# Haloferax volcanii idsA1 (bifunctional short chain isoprenyl diphosphate synthase)

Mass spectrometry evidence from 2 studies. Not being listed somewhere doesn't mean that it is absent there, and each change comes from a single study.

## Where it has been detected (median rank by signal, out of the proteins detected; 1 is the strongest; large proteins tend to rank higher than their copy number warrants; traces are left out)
cultured cells	#190 of 2200 (1 study)

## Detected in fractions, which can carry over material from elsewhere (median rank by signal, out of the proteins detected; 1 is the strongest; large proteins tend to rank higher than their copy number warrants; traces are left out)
cultured cells, soluble fraction	#300 of 2200 (1 study)
cultured cells, membranes	#380 of 2200 (1 study)